Chlorocebus sabaeus CC2D1A, Coiled-coil and C2 domain containing 1A [A0A0D9R259]

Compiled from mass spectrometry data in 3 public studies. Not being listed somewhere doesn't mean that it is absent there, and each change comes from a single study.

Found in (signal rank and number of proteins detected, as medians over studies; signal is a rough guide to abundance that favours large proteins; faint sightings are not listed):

Vero E6 cells; rank 1400 of 5100 (2 studies, 510 to 2300)
Vero E6 cells (Chlorocebus sabaeus with Severe acute respiratory syndrome coronavirus 2); rank 1500 of 5200 (2 studies, 640 to 2300)
COS-7 cells; rank 2700 of 7900 (1 study)